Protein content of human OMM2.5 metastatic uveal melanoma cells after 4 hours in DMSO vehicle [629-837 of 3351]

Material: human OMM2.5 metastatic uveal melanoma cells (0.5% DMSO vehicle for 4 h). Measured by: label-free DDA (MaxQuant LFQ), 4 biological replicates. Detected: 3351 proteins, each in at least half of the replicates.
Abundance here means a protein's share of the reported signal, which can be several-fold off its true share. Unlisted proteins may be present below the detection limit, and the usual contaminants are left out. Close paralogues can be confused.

| gene | accession | abundance (%) | detected in |
| --- | --- | --- | --- |
| ABCF1 | Q5STZ8 | 0.029 | 4/4 |
| ARL6IP5 | O75915 | 0.029 | 4/4 |
| GBE1 | Q04446 | 0.029 | 4/4 |
| BLVRB | P30043 | 0.029 | 4/4 |
| MCFD2 | Q8NI22 | 0.029 | 4/4 |
| U2AF1 | Q01081 | 0.029 | 4/4 |
| MCM6 | Q14566 | 0.029 | 4/4 |
| USP14 | P54578 | 0.029 | 4/4 |
| ACTR3 | P61158 | 0.029 | 4/4 |
| PSME1 | Q06323 | 0.029 | 4/4 |
| ARPC2 | O15144 | 0.028 | 4/4 |
| CDK1 | P06493 | 0.028 | 4/4 |
| SNRPD3 | P62318 | 0.028 | 4/4 |
| BCCIP | Q9P287 | 0.028 | 4/4 |
| PCMT1 | P22061 | 0.028 | 4/4 |
| PSMC6 | P62333 | 0.028 | 4/4 |
| LRPAP1 | P30533 | 0.028 | 4/4 |
| SMC3 | Q9UQE7 | 0.028 | 4/4 |
| PPT1 | P50897 | 0.028 | 4/4 |
| DKC1 | O60832 | 0.028 | 4/4 |
| CSTB | P04080 | 0.028 | 4/4 |
| MCM7 | P33993 | 0.028 | 4/4 |
| SAFB | Q15424 | 0.028 | 4/4 |
| RPL38 | P63173 | 0.028 | 4/4 |
| NQO1 | P15559 | 0.028 | 4/4 |
| COX7C | P15954 | 0.028 | 3/4 |
| TECR | Q9NZ01 | 0.028 | 4/4 |
| DDX3X | O00571 | 0.028 | 4/4 |
| SNW1 | Q13573 | 0.028 | 4/4 |
| PITPNB | P48739 | 0.028 | 4/4 |
| NDUFAB1 | O14561 | 0.027 | 4/4 |
| HP1BP3 | Q5SSJ5 | 0.027 | 4/4 |
| IARS1 | P41252 | 0.027 | 4/4 |
| ENSA | O43768 | 0.027 | 4/4 |
| NUCKS1 | Q9H1E3 | 0.027 | 4/4 |
| ADSL | P30566 | 0.027 | 4/4 |
| ATP5IF1 | Q9UII2 | 0.027 | 4/4 |
| AP2B1 | P63010 | 0.027 | 4/4 |
| RAB38 | P57729 | 0.027 | 4/4 |
| IPO5 | O00410 | 0.027 | 4/4 |
| OTUB1 | Q96FW1 | 0.027 | 4/4 |
| EIF3F | O00303 | 0.027 | 4/4 |
| PPM1G | O15355 | 0.027 | 4/4 |
| PSMA1 | P25786 | 0.027 | 4/4 |
| UBAP2L | Q14157 | 0.027 | 4/4 |
| ACTR2 | P61160 | 0.027 | 4/4 |
| GPR143 | P51810 | 0.027 | 4/4 |
| UGP2 | Q16851 | 0.027 | 4/4 |
| SF3B4 | Q15427 | 0.027 | 4/4 |
| ZNF207 | O43670 | 0.027 | 4/4 |
| FDXR | P22570 | 0.026 | 4/4 |
| NMT1 | P30419 | 0.026 | 4/4 |
| NSUN2 | Q08J23 | 0.026 | 4/4 |
| QDPR | P09417 | 0.026 | 4/4 |
| VAMP3 | Q15836 | 0.026 | 4/4 |
| RPL36 | Q9Y3U8 | 0.026 | 4/4 |
| PRPF8 | Q6P2Q9 | 0.026 | 4/4 |
| PGRMC2 | O15173 | 0.026 | 4/4 |
| NSFL1C | Q9UNZ2 | 0.026 | 4/4 |
| AIMP1 | Q12904 | 0.026 | 4/4 |
| ETFA | P13804 | 0.026 | 4/4 |
| HDGF | P51858 | 0.026 | 4/4 |
| CD59 | P13987 | 0.026 | 4/4 |
| NUTF2 | P61970 | 0.026 | 4/4 |
| BUB3 | O43684 | 0.026 | 4/4 |
| TIMM44 | O43615 | 0.026 | 4/4 |
| SGTA | O43765 | 0.026 | 4/4 |
| MLIP | E9PFJ4 | 0.026 | 4/4 |
| DCTN2 | Q13561 | 0.026 | 4/4 |
| HMGN2 | P05204 | 0.026 | 4/4 |
| API5 | Q9BZZ5 | 0.026 | 4/4 |
| TTLL12 | Q14166 | 0.026 | 4/4 |
| EIF3K | Q9UBQ5 | 0.026 | 4/4 |
| ATP6V1G1 | O75348 | 0.026 | 4/4 |
| LAP3 | P28838 | 0.026 | 4/4 |
| QARS1 | P47897 | 0.026 | 4/4 |
| ATP6V0D1 | P61421 | 0.026 | 4/4 |
| TNPO1 | Q92973 | 0.026 | 4/4 |
| MESD | Q14696 | 0.026 | 4/4 |
| ZFYVE16 | Q7Z3T8 | 0.026 | 4/4 |
| VAPA | Q9P0L0 | 0.025 | 4/4 |
| SF3B3 | Q15393 | 0.025 | 4/4 |
| GNB2 | P62879 | 0.025 | 4/4 |
| DECR1 | Q16698 | 0.025 | 4/4 |
| MYO1C | O00159 | 0.025 | 4/4 |
| CLTB | P09497 | 0.025 | 4/4 |
| EIF3D | O15371 | 0.025 | 4/4 |
| H1-10 | Q92522 | 0.025 | 4/4 |
| RCC2 | Q9P258 | 0.025 | 4/4 |
| B2M | P61769 | 0.025 | 4/4 |
| HADH | Q16836 | 0.025 | 4/4 |
| SSRP1 | Q08945 | 0.025 | 4/4 |
| COX6C | P09669 | 0.025 | 4/4 |
| VCL | P18206 | 0.025 | 4/4 |
| HNRNPH3 | P31942 | 0.025 | 4/4 |
| SCD | O00767 | 0.025 | 4/4 |
| NUMA1 | Q14980 | 0.025 | 4/4 |
| EZR | P15311 | 0.025 | 4/4 |
| LARS1 | Q9P2J5 | 0.025 | 4/4 |
| VDAC3 | Q9Y277 | 0.025 | 4/4 |
| GMPS | P49915 | 0.025 | 4/4 |
| LIMA1 | Q9UHB6 | 0.025 | 4/4 |
| DARS1 | P14868 | 0.025 | 4/4 |
| AKR1B1 | P15121 | 0.025 | 4/4 |
| AIP | O00170 | 0.025 | 4/4 |
| FUBP1 | Q96AE4 | 0.025 | 4/4 |
| DNAJA1 | P31689 | 0.025 | 4/4 |
| CAPZA2 | P47755 | 0.025 | 4/4 |
| MYG1 | Q9HB07 | 0.024 | 4/4 |
| ADH5 | P11766 | 0.024 | 4/4 |
| CSNK2A1/CSNK2A3 | P68400 | 0.024 | 4/4 |
| SEPTIN11 | Q9NVA2 | 0.024 | 4/4 |
| RAB10 | P61026 | 0.024 | 4/4 |
| CRYL1 | Q9Y2S2 | 0.024 | 4/4 |
| G3BP2 | Q9UN86 | 0.024 | 4/4 |
| PDCD5 | O14737 | 0.024 | 4/4 |
| PABPN1 | Q86U42 | 0.024 | 4/4 |
| SLC25A4 | P12235 | 0.024 | 4/4 |
| SPCS1 | Q9Y6A9 | 0.024 | 4/4 |
| SBDS | Q9Y3A5 | 0.024 | 4/4 |
| CTSA | P10619 | 0.024 | 4/4 |
| ACAP2 | Q15057 | 0.024 | 4/4 |
| MCTS1/MCTS2 | Q9ULC4 | 0.024 | 4/4 |
| PLS3 | P13797 | 0.024 | 4/4 |
| TNS2 | Q63HR2 | 0.024 | 4/4 |
| PDHB | P11177 | 0.024 | 4/4 |
| SNRPB2 | P08579 | 0.024 | 4/4 |
| MTDH | Q86UE4 | 0.023 | 4/4 |
| NOLC1 | Q14978 | 0.023 | 4/4 |
| BAZ1B | Q9UIG0 | 0.023 | 4/4 |
| BCL2L13 | Q9BXK5 | 0.023 | 4/4 |
| PSMC4 | P43686 | 0.023 | 4/4 |
| RDX | P35241 | 0.023 | 4/4 |
| ATP5PF | P18859 | 0.023 | 4/4 |
| HMGCS1 | Q01581 | 0.023 | 4/4 |
| RAD23B | P54727 | 0.023 | 4/4 |
| TUBB2B | Q9BVA1 | 0.023 | 4/4 |
| MAPK1 | P28482 | 0.023 | 4/4 |
| TXN2 | Q99757 | 0.023 | 4/4 |
| SNRNP70 | P08621 | 0.023 | 4/4 |
| UQCRC2 | P22695 | 0.023 | 4/4 |
| BAG2 | O95816 | 0.023 | 4/4 |
| APEH | P13798 | 0.023 | 4/4 |
| CD47 | Q08722 | 0.023 | 4/4 |
| KPNA4 | O00629 | 0.023 | 4/4 |
| NSDHL | Q15738 | 0.023 | 4/4 |
| HIBADH | P31937 | 0.023 | 4/4 |
| HLA-A | P04439 | 0.023 | 4/4 |
| CMPK1 | P30085 | 0.023 | 4/4 |
| SFXN3 | Q9BWM7 | 0.023 | 4/4 |
| XRN2 | Q9H0D6 | 0.023 | 4/4 |
| PBK | Q96KB5 | 0.023 | 4/4 |
| GTF2I | P78347 | 0.023 | 4/4 |
| SRP9 | P49458 | 0.023 | 4/4 |
| PSMC3 | P17980 | 0.022 | 4/4 |
| DEK | P35659 | 0.022 | 4/4 |
| MTHFD2 | P13995 | 0.022 | 4/4 |
| HNRNPUL1 | Q9BUJ2 | 0.022 | 4/4 |
| TIMM9 | Q9Y5J7 | 0.022 | 4/4 |
| TPR | P12270 | 0.022 | 4/4 |
| NOP58 | Q9Y2X3 | 0.022 | 4/4 |
| PFKM | P08237 | 0.022 | 4/4 |
| PSMA3 | P25788 | 0.022 | 4/4 |
| PSIP1 | O75475 | 0.022 | 4/4 |
| ANXA4 | P09525 | 0.022 | 4/4 |
| PSMA2 | P25787 | 0.022 | 4/4 |
| G6PD | P11413 | 0.022 | 4/4 |
| CTSB | P07858 | 0.022 | 4/4 |
| GNL2 | Q13823 | 0.022 | 4/4 |
| CACYBP | Q9HB71 | 0.022 | 4/4 |
| ARPC4 | P59998 | 0.022 | 4/4 |
| TXNRD1 | Q16881 | 0.022 | 4/4 |
| RPL29 | P47914 | 0.022 | 4/4 |
| EIF4E | P06730 | 0.022 | 4/4 |
| SNU13 | P55769 | 0.022 | 4/4 |
| CD2AP | Q9Y5K6 | 0.022 | 4/4 |
| MAGOH/MAGOHB | P61326 | 0.022 | 4/4 |
| SAE1 | Q9UBE0 | 0.022 | 4/4 |
| PGM1 | P36871 | 0.022 | 4/4 |
| DDX6 | P26196 | 0.022 | 4/4 |
| NPEPPS | P55786 | 0.021 | 4/4 |
| SF3A1 | Q15459 | 0.021 | 4/4 |
| SPCS3 | P61009 | 0.021 | 4/4 |
| RPL32 | P62910 | 0.021 | 4/4 |
| PNN | Q9H307 | 0.021 | 4/4 |
| PTPN11 | Q06124 | 0.021 | 4/4 |
| LAMTOR1 | Q6IAA8 | 0.021 | 4/4 |
| AP1B1 | Q10567 | 0.021 | 4/4 |
| CNDP2 | Q96KP4 | 0.021 | 4/4 |
| SRSF7 | Q16629 | 0.021 | 4/4 |
| DLST | P36957 | 0.021 | 4/4 |
| EIF3M | Q7L2H7 | 0.021 | 4/4 |
| AKR7A2 | O43488 | 0.021 | 4/4 |
| UCHL3 | P15374 | 0.021 | 4/4 |
| PFDN6 | O15212 | 0.021 | 4/4 |
| XPNPEP1 | Q9NQW7 | 0.021 | 4/4 |
| LUC7L2 | Q9Y383 | 0.021 | 4/4 |
| RANGAP1 | P46060 | 0.021 | 4/4 |
| SORD | Q00796 | 0.021 | 4/4 |
| FARSB | Q9NSD9 | 0.021 | 4/4 |
| SDHB | P21912 | 0.021 | 4/4 |
| ARL8B/ARL8A | Q9NVJ2 | 0.021 | 4/4 |
| CNPY2 | F8VXJ7 | 0.021 | 4/4 |
| ACSL3 | O95573 | 0.021 | 4/4 |
| DHX15 | O43143 | 0.021 | 4/4 |
| ARCN1 | P48444 | 0.021 | 4/4 |
| PRCP | P42785 | 0.021 | 4/4 |
| ADAR | P55265 | 0.021 | 4/4 |
| SEC13 | P55735 | 0.021 | 4/4 |